## Serpin 77Bb (Spn77Bb), Drosophila melanogaster [Q9VWB4]

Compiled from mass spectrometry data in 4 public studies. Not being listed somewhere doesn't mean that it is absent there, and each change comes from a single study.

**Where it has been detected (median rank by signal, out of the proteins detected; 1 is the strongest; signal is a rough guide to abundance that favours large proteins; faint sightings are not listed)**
  whole body	no. 160 of 4300 (2 studies, 120 to 200)
  testis	no. 870 of 5700 (1 study)
  male accessory gland	no. 460 of 1500 (1 study)
  female reproductive tract	no. 630 of 1700 (1 study)